## Plekha7 (Pleckstrin homology domain-containing family A member 7), Mus musculus

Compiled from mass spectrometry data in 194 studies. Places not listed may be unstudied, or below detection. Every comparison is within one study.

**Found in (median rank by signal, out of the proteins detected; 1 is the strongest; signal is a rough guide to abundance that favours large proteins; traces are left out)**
* intestinal crypts [no. 330 of 4100 (1 study)]
* colon epithelium (Mus musculus with Citrobacter rodentium) [no. 610 of 6300 (1 study)]
* cortical thymic epithelial cells [no. 560 of 2900 (1 study)]
* colon epithelial cells [no. 1200 of 5800 (4 studies, 710 to 2100)]
* kidney tubules [no. 1300 of 6100 (2 studies, 1300 to 1400)]
* submandibular gland [no. 1100 of 3900 (1 study)]
* hepatoma cells [no. 1800 of 8600 (1 study)]
* gastric epithelial cells [no. 1300 of 4400 (1 study)]
* sublingual gland [no. 1300 of 3900 (1 study)]
* MH22a cells [no. 1800 of 6300 (1 study)]
* intestine [no. 2000 of 7600 (3 studies, 1200 to 4100)]
* ileum [no. 1800 of 6100 (1 study)]
* kidney [no. 1800 of 5900 (17 studies, middle half 1300 to 2600)]
* proximal colon [no. 1800 of 5900 (1 study)]
* pluripotent stem cells [no. 2000 of 7000 (1 study)]
* distal colon [no. 1900 of 6000 (1 study)]
* sciatic nerve [no. 2100 of 6400 (5 studies, 1400 to 2200)]
* right atrium [no. 2000 of 5500 (2 studies, 1400 to 2500)]
* kidney cortex [no. 1200 of 1800 (1 study)]
* forebrain [no. 2500 of 7600 (1 study)]
* hepatocytes [no. 2400 of 6600 (3 studies, 1900 to 2800)]
* B16-F10 cells [no. 2600 of 7400 (1 study)]
* small intestine epithelium [no. 2000 of 4200 (2 studies, 1700 to 2200)]
* intestinal epithelial cells [no. 2600 of 7300 (1 study)]
* embryonic stem cells [no. 2200 of 5000 (25 studies, middle half 1700 to 2600)]
* brain endothelial cells [no. 2500 of 6400 (2 studies, 2200 to 2800)]
* neural retina [no. 2500 of 6200 (2 studies, 1600 to 3500)]
* retina [no. 2100 of 4500 (6 studies, 520 to 3900)]
* podocytes [no. 2800 of 7400 (1 study)]
* CGR8 cells [no. 2600 of 6000 (1 study)]
* gastruloids [no. 2400 of 5000 (1 study)]
* large intestine [no. 3000 of 7300 (1 study)]
* full-grown oocytes [no. 2300 of 4200 (1 study)]
* blastocyst [no. 2400 of 4400 (3 studies, 1600 to 2600)]
* neocortex [no. 2700 of 5100 (1 study)]
* liver [no. 2900 of 6000 (32 studies, middle half 2000 to 3600)]
* brain [no. 3100 of 6900 (7 studies, 1700 to 4600)]
* pancreatic epithelial cells [no. 2800 of 5400 (1 study)]
* Hepa 1-6 cells [no. 3000 of 6100 (2 studies, 2700 to 3400)]
* spinal cord [no. 3200 of 6900 (1 study)]
* glomeruli [no. 3900 of 9700 (1 study)]
* glomerulus [no. 2900 of 5100 (4 studies, 1800 to 4000)]
* colon [no. 3500 of 7500 (5 studies, 2600 to 4800)]
* embryonic cerebral cortex [no. 3300 of 6200 (2 studies, 2100 to 4400)]
* intestinal organoids [no. 3000 of 5300 (2 studies, 2800 to 3300)]
* heart [no. 3100 of 5300 (2 studies, 1900 to 4200)]
* dorsal root ganglion [no. 3700 of 7900 (3 studies, 1800 to 4600)]
* lung [no. 3400 of 6600 (8 studies, middle half 2700 to 4400)]
* cerebellum [no. 3500 of 6700 (4 studies, 2800 to 4200)]
* astrocytes [no. 3600 of 6800 (2 studies)]
* thalamus [no. 4100 of 8800 (1 study)]
* small intestine [no. 3400 of 6000 (2 studies, 2300 to 4500)]
* heart left ventricle [no. 3200 of 5100 (1 study)]
* embryo [no. 3400 of 5700 (1 study)]
* head [no. 3400 of 5800 (1 study)]
* embryo head [no. 3900 of 7400 (1 study)]
* mIMCD3 cells [no. 3400 of 5400 (1 study)]
* Paneth cells (Mus musculus with Salmonella enterica) [no. 3100 of 4600 (1 study)]
* spermatocytes [no. 3900 of 7000 (1 study)]
* stomach [no. 4200 of 7700 (3 studies, 2800 to 5100)]
* pancreas [no. 4200 of 7400 (2 studies, 3700 to 4800)]
* kidney glomerulus [no. 4600 of 8800 (1 study)]
* MutuDC cells [no. 4000 of 6400 (1 study)]
* pancreatic cancer cells [no. 4200 of 7100 (1 study)]
* thymus [no. 4600 of 7900 (2 studies, 4200 to 5100)]
* cerebral cortex [no. 5100 of 8600 (1 study)]
* MIN6 cells [no. 5100 of 8300 (1 study)]
* subcutaneous adipose tissue [no. 5300 of 8700 (1 study)]
* anterior presomitic mesoderm [no. 5000 of 7800 (1 study)]
* striatum [no. 4900 of 7700 (2 studies, 4300 to 5600)]
* visceral adipose tissue [no. 5500 of 8700 (1 study)]
* somites [no. 5200 of 7800 (1 study)]
* testis [no. 5600 of 8900 (2 studies, 4900 to 6200)]
* posterior presomitic mesoderm [no. 5200 of 7400 (1 study)]

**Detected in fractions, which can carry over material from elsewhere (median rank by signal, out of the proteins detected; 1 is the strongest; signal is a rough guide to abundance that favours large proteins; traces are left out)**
* pluripotent stem cells, chromatin [no. 440 of 5600 (1 study)]
* retina outer nuclear layer, outer nuclear layer [no. 390 of 3200 (1 study)]
* kidney, nuclear extract [no. 890 of 7200 (1 study)]
* embryonic stem cells, chromatin [no. 710 of 4200 (3 studies, 580 to 1500)]
* retina photoreceptor segments, photoreceptor segments [no. 630 of 3000 (1 study)]
* embryonic stem cells, mitotic chromosomes [no. 700 of 3100 (1 study)]
* epiblast stem cells, chromatin [no. 910 of 4000 (1 study)]
* liver, nuclear extract [no. 1500 of 6500 (1 study)]

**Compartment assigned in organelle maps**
* plasma membrane [liver]

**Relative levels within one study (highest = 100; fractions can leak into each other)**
* kidney 100, liver 39, brain 31
* kidney 100, liver 40, brain 29
* kidney 100, small intestine 70, stomach 62, large intestine 59, down to gonadal adipose tissue 24
* sciatic nerve 100, dorsal root ganglion 43, paw skin 25, dorsal spinal cord 18
* fractions of neural stem cells: nucleus 100, whole 23, cytosol 8
* fractions of 4T1 cells: motile vesicles 100, small extracellular vesicles 33, blebbisomes 33, large extracellular vesicles 21, down to 2800 g pellet 11

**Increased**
* blastocyst vs full-grown oocyte, in blastocysts from C57BL/6J female x PWK/PhJ male mice, cultured in vitro from 8-cell embryos vs full-grown oocytes of C57BL/6J female mice: quantified only in Blastocyst (n=2)
* young plasma sEV injection vs PBS injection, in hippocampus of 21-month-old male C57BL/6J mice: 3.2-fold (n=4)
* 4 weeks vs 1 week of age, in kidney of C57BL/6J mice: 2-fold (n=10)
* Ndufs4 knockout vs non-targeting control, in allograft tumors of mouse melanoma cells grown in C57BL/6 mice: 1.5-fold (n=4)
* 24 h 2D culture of primary hepatocytes vs whole liver, in primary hepatocytes isolated from liver of adult male C57BL/6NTac mice and 2D-cultured vs liver of adult male C57BL/6NTac mice: 2.5-fold (n=8)

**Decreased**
* CD3/CD28 activation for 48 h vs non-stimulated, empty vector, in primary CD4+ T cells from mice transduced with an empty vector: 1.5-fold (n=4)
* wild-type C. rodentium-attached cells (6 dpi) vs uninfected, in EpCAM+ colonic epithelial cells sorted from distal colon of C57BL/6 mice: 1.9-fold (n=3)
* CRM12 C. rodentium-attached cells (6 dpi) vs uninfected, in EpCAM+ colonic epithelial cells sorted from distal colon of C57BL/6 mice: 1.9-fold (n=3)
* serum/LIF steady state vs 2iL ground state, in mouse E14Tg2a embryonic stem cells: 1.9-fold (n=3)
* 2iL to serum/LIF for 3 days vs 2iL, in mouse E14Tg2a embryonic stem cells: 1.5-fold (n=3)
* 2iL to serum/LIF for 7 days vs 2iL, in mouse E14Tg2a embryonic stem cells: 1.6-fold (n=3)
* bleomycin-induced fibrosis at day 28 vs healthy day 0, in lung tissue of mice: 1.8-fold (n=4)
* 8F mini-oocytes (day 21) vs in vivo fully grown oocytes, in oocyte-like cells (mini-oocytes) induced in culture from mouse embryonic stem cells vs fully grown oocytes collected from ovaries of mice: 12-fold (n=3)
* CpG vs mock, in MutuDC dendritic cell line from mouse: 2.2-fold (n=3)
* imiquimod with vehicle gel vs vehicle gel only, in back skin of adult mice: 1.6-fold (n=6)
* zygotene vs leptotene spermatocytes, in sorted male germ cells from mouse testis: 2-fold (n=3)
* early pachytene vs zygotene spermatocytes, in sorted male germ cells from mouse testis: 5.5-fold (n=3)

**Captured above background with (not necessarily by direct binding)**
* EU-labelled vs no-EU control, 0 h of NANOG degradation, in EU-RNA click-chemistry pull-downs from mouse embryonic stem cells: quantified only in EU 0 h (n=3)
* EU-labelled vs no-EU control, 2 h of NANOG degradation, in EU-RNA click-chemistry pull-downs from mouse embryonic stem cells: quantified only in EU 2 h (n=3)
* EU-labelled vs no-EU control, 6 h of NANOG degradation, in EU-RNA click-chemistry pull-downs from mouse embryonic stem cells: 2.9-fold (n=3)
* PSD95 intrabody-TurboID vs control TurboID, AppNL-G-F mice, 1 month, in biotinylated proteins captured from hippocampal CA1 pyramidal neurons of mice: 2.5-fold (n=4)
* cilia-targeted BioID2 vs BioID2 alone, both wild type, in streptavidin pull-downs from biotin-labelled mouse IMCD3 cells: 3.1-fold (n=6, technical repeats)
* GR ChIP vs IgG ChIP, low-fat diet, in anti-GR chromatin pull-downs from liver of mice on a low-fat diet vs anti-IgG chromatin pull-downs from liver of mice on a low-fat diet: quantified only in LF GR (n=3)
* GR ChIP vs IgG ChIP, high-fat diet, in anti-GR chromatin pull-downs from liver of mice on a high-fat diet vs anti-IgG chromatin pull-downs from liver of mice on a high-fat diet: quantified only in HF GR (n=3)
* 3XFLAG-YAP pull-down vs 3XFLAG-Ruby pull-down, in anti-FLAG pull-downs from conditionally immortalized mouse podocytes (hsMPs) expressing 3XFLAG-tagged protein: quantified only in YAP bait (n=5)
* 3XFLAG-TAZ pull-down vs 3XFLAG-Ruby pull-down, in anti-FLAG pull-downs from conditionally immortalized mouse podocytes (hsMPs) expressing 3XFLAG-tagged protein: quantified only in TAZ bait (n=5)
* Anxa1-Cre APEX2 pull-down vs Cre-negative control, Lrrk2 G2019S vehicle, in streptavidin pull-downs of APEX2-biotinylated proteins from the substantia nigra pars compacta of adult mice with Anxa1-Cre-targeted dopamine neurons: 13-fold (n=3)

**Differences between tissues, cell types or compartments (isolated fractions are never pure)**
* MoVes vs large EVs, in extracellular vesicles from mouse 4T1 breast cancer cells: 4-fold higher (n=3)
* isolated brain endothelial cells vs full brain tissue, in Mus musculus: 8.1-fold higher (n=4)
* cTECs vs mTECs, in Mus musculus: 1.4-fold higher (n=3)
* dorsal spinal cord vs dorsal root ganglia, in Mus musculus: 2.4-fold lower (n=6)
* kidney vs brain, in Mus musculus: 3.2-fold higher (n=2)
* kidney vs brain, in Mus musculus: 3.4-fold higher (n=2)
* kidney vs liver, ZT4, in Mus musculus nuclear extract: 2.3-fold higher (n=3)
* kidney vs liver, ZT7, in Mus musculus nuclear extract: 3.8-fold higher (n=3)
* kidney vs liver, ZT10, in Mus musculus nuclear extract: 3.2-fold higher (n=3)
* liver vs brain, in Mus musculus: 1.3-fold higher (n=2)
* lung vs liver, ZT7, in Mus musculus nuclear extract: 2.9-fold lower (n=3)
* nucleus vs whole cell input, in mouse neural stem cells: 4.3-fold higher (n=4)
* nucleus vs cytosol, in mouse neural stem cells: 12-fold higher (n=4)
* outer nuclear layer vs photoreceptor segments, in control mice, in Mus musculus: 1.6-fold higher (n=6)
* epithelial cell-enriched fraction vs whole jejunum tissue, in Mus musculus: 2.8-fold higher (n=9)

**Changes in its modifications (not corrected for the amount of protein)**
* S1093 phosphorylation (Q3UIL6): cisplatin (5 µM, 4 h) vs untreated, in mouse embryonic stem cells grown in SILAC medium: 1.5-fold lower (n=6)
* S1093 phosphorylation (Q3UIL6): 4OHT induction of cRAF-ErT2 (2 h) vs non-induced, both with DMSO, in Erk1-knockout, Erk2-null mouse embryonic stem cells expressing analogue-sensitive Erk2 Q103A and inducible cRAF-ErT2: 4-fold higher (n=3)
* S1093 phosphorylation (Q3UIL6): pilocarpine-induced status epilepticus vs mock treatment, both 24 h after, diazepam given to both, in hippocampus of adult male C57BL/6N mice: 1.6-fold higher (n=4)
* S117 phosphorylation (Q3UIL6): 30 min of epiblast-like cell induction vs untreated, in mouse embryonic stem cells (E14TG2a) differentiated towards epiblast-like cells: 3.7-fold lower (n=4)
* S362 phosphorylation (Q3UIL6): Fgfr2 lacking exon 18 overexpression vs GFP, in mouse NMuMG mammary epithelial cells stably expressing the indicated construct: 1.8-fold lower (n=4)
* S469 phosphorylation (Q3UIL6): etoposide (0.5 µM, 4 h) vs untreated, in mouse embryonic stem cells grown in SILAC medium: 1.6-fold higher (n=2)
* S478 phosphorylation (Q3UIL6): 4OHT induction of cRAF-ErT2 (2 h) vs non-induced, both with DMSO, in Erk1-knockout, Erk2-null mouse embryonic stem cells expressing analogue-sensitive Erk2 Q103A and inducible cRAF-ErT2: 1.4-fold higher (n=3)
* S480 phosphorylation (Q3UIL6): 4OHT induction of cRAF-ErT2 (2 h) vs non-induced, both with DMSO, in Erk1-knockout, Erk2-null mouse embryonic stem cells expressing analogue-sensitive Erk2 Q103A and inducible cRAF-ErT2: 1.6-fold higher (n=3)
* S482 phosphorylation (Q3UIL6): 4OHT induction of cRAF-ErT2 (2 h) vs non-induced, both with DMSO, in Erk1-knockout, Erk2-null mouse embryonic stem cells expressing analogue-sensitive Erk2 Q103A and inducible cRAF-ErT2: 1.5-fold higher (n=3)
* S533 phosphorylation (Q3UIL6): 72 h of epiblast-like cell induction vs untreated, in mouse embryonic stem cells (E14TG2a) differentiated towards epiblast-like cells: 2.2-fold lower (n=4)
* S533 phosphorylation (Q3UIL6): p38a deletion (4-hydroxytamoxifen) vs ethanol vehicle, in mouse mammary tumour cells with a conditional p38a (Mapk14) allele, SILAC-labelled cultures, phosphopeptide-enriched: 2.4-fold higher (n=7)
* S533 and/or S542 phosphorylation (Q3UIL6): etoposide (0.5 µM, 4 h) vs untreated, in mouse embryonic stem cells grown in SILAC medium: 4.2-fold lower (n=2)
* S553 phosphorylation (Q3UIL6): Ybx1 shRNA knockdown vs non-targeting shRNA, in mouse Ba/F3 pro-B cells expressing JAK2 V617F: 1.9-fold lower (n=4)
* S601 phosphorylation (Q3UIL6): Ybx1 shRNA knockdown vs non-targeting shRNA, in mouse Ba/F3 pro-B cells expressing JAK2 V617F: 1.9-fold lower (n=4)
* S601 phosphorylation (Q3UIL6): 5 min of epiblast-like cell induction vs untreated, in mouse embryonic stem cells (E14TG2a) differentiated towards epiblast-like cells: 3-fold higher (n=4)
* S601 phosphorylation (Q3UIL6): 30 min of epiblast-like cell induction vs untreated, in mouse embryonic stem cells (E14TG2a) differentiated towards epiblast-like cells: 4.7-fold higher (n=4)
* S601 phosphorylation (Q3UIL6): 1 h of epiblast-like cell induction vs untreated, in mouse embryonic stem cells (E14TG2a) differentiated towards epiblast-like cells: 3.4-fold higher (n=4)
* S601 phosphorylation (Q3UIL6): 4OHT induction of cRAF-ErT2 (2 h) vs non-induced, both with DMSO, in Erk1-knockout, Erk2-null mouse embryonic stem cells expressing analogue-sensitive Erk2 Q103A and inducible cRAF-ErT2: 1.4-fold higher (n=3)
* S601 phosphorylation (Q3UIL6): 1-NM-PP1 vs DMSO pretreatment, both with 4OHT induction, in Erk1-knockout, Erk2-null mouse embryonic stem cells expressing analogue-sensitive Erk2 Q103A and inducible cRAF-ErT2: 1.5-fold lower (n=3)
* S601 phosphorylation (Q3UIL6): long-acting glucagon analogue vs vehicle, chow diet, in liver of mice: 3-fold higher (n=4)
* S605 phosphorylation (UID116144): 1 Gy X-rays vs unirradiated, 5 min after irradiation, in mouse IB10 embryonic stem cells: 1.5-fold lower (n=6)
* S605 phosphorylation (UID116144): 0.1 Gy X-rays vs unirradiated, 0.5 h after irradiation, in mouse IB10 embryonic stem cells: 1.6-fold lower (n=6)
* S609 phosphorylation (Q3UIL6): Ybx1 shRNA knockdown vs non-targeting shRNA, in mouse Ba/F3 pro-B cells expressing JAK2 V617F: 1.7-fold lower (n=4)
* S628 phosphorylation (Q3UIL6): 30 min of epiblast-like cell induction vs untreated, in mouse embryonic stem cells (E14TG2a) differentiated towards epiblast-like cells: 5.9-fold higher (n=4)
* S864 phosphorylation (Q3UIL6): JAK2 V617F vs wild-type JAK2, both untreated, in mouse Ba/F3 pro-B cells expressing JAK2: 5.2-fold higher (n=4)
* S864 phosphorylation (Q3UIL6): ruxolitinib and EPO vs EPO alone, wild-type JAK2, in mouse Ba/F3 pro-B cells expressing JAK2: 2-fold lower (n=4)
* S864 phosphorylation (Q3UIL6): MEK inhibitor vs DMSO, in mouse Ba/F3 pro-B cells expressing JAK2 V617F: 1.7-fold lower (n=4)
* S868 phosphorylation (Q3UIL6): ruxolitinib and EPO vs EPO alone, wild-type JAK2, in mouse Ba/F3 pro-B cells expressing JAK2: 2.1-fold lower (n=4)
* S868 phosphorylation (Q3UIL6): Ybx1 shRNA knockdown vs non-targeting shRNA, in mouse Ba/F3 pro-B cells expressing JAK2 V617F: 1.6-fold lower (n=4)
* S900 phosphorylation (Q3UIL6): pilocarpine-induced status epilepticus vs mock treatment, both 24 h after, diazepam given to both, in hippocampus of adult male C57BL/6N mice: 1.4-fold lower (n=4)
* S900 and/or S904 phosphorylation (Q3UIL6): JAK2 V617F vs wild-type JAK2, both untreated, in mouse Ba/F3 pro-B cells expressing JAK2: 3.3-fold higher (n=4)
* S900 and/or S904 phosphorylation (Q3UIL6): EPO vs untreated, wild-type JAK2, in mouse Ba/F3 pro-B cells expressing JAK2: 1.7-fold higher (n=4)
* S904 phosphorylation (Q3UIL6): Ybx1 shRNA knockdown vs non-targeting shRNA, in mouse Ba/F3 pro-B cells expressing JAK2 V617F: 1.6-fold lower (n=4)
* S904 phosphorylation (Q3UIL6): 72 h of epiblast-like cell induction vs untreated, in mouse embryonic stem cells (E14TG2a) differentiated towards epiblast-like cells: 2-fold lower (n=4)
* T1091 phosphorylation (Q3UIL6): 4OHT induction of cRAF-ErT2 (2 h) vs non-induced, both with DMSO, in Erk1-knockout, Erk2-null mouse embryonic stem cells expressing analogue-sensitive Erk2 Q103A and inducible cRAF-ErT2: 7.8-fold higher (n=3)
* T1091 phosphorylation (Q3UIL6): 1-NM-PP1 vs DMSO pretreatment, both with 4OHT induction, in Erk1-knockout, Erk2-null mouse embryonic stem cells expressing analogue-sensitive Erk2 Q103A and inducible cRAF-ErT2: 5.4-fold lower (n=3)
* T867 phosphorylation (Q3UIL6): MEK inhibitor vs DMSO, in mouse Ba/F3 pro-B cells expressing JAK2 V617F: 1.8-fold lower (n=4)
* T867 phosphorylation (Q3UIL6): Ybx1 shRNA knockdown vs non-targeting shRNA, in mouse Ba/F3 pro-B cells expressing JAK2 V617F: 1.6-fold lower (n=4)
* Y1008 phosphotyrosine (Q3UIL6): Fgfr2 lacking exon 18 vs full-length Fgfr2, in mouse NMuMG mammary epithelial cells stably expressing the indicated construct: 1.7-fold lower (n=3)
* Y653 phosphorylation (Q3UIL6): 4OHT induction of cRAF-ErT2 (2 h) vs non-induced, both with DMSO, in Erk1-knockout, Erk2-null mouse embryonic stem cells expressing analogue-sensitive Erk2 Q103A and inducible cRAF-ErT2: 1.4-fold lower (n=3)
* Y653 phosphorylation (Q3UIL6): 1-NM-PP1 vs DMSO pretreatment, both with 4OHT induction, in Erk1-knockout, Erk2-null mouse embryonic stem cells expressing analogue-sensitive Erk2 Q103A and inducible cRAF-ErT2: 1.6-fold higher (n=3)
* Y662 phosphorylation (Q3UIL6): 4OHT induction of cRAF-ErT2 (2 h) vs non-induced, both with DMSO, in Erk1-knockout, Erk2-null mouse embryonic stem cells expressing analogue-sensitive Erk2 Q103A and inducible cRAF-ErT2: 1.4-fold lower (n=3)